# CHLRE_12g494450v5 – 30S ribosomal protein S16, chloroplastic, Chlamydomonas reinhardtii

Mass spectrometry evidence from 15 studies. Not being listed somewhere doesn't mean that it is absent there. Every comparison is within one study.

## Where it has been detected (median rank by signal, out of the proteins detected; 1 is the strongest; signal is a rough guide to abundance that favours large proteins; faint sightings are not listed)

cultured cells [no. 440 of 2600 (12 studies, middle half 370 to 570)]

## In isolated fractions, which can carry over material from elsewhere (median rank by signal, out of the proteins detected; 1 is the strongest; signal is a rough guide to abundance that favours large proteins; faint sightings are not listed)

cultured cells, nucleus [no. 60 of 460 (1 study)]
culture medium [no. 80 of 450 (1 study)]
cultured cells, thylakoids [no. 380 of 2200 (1 study)]

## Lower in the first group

Chlamydomonas reinhardtii CC-4349 cells grown photoautotrophically; very low CO2 (24 h) vs high CO2, in wild type: 1.8x (n=6)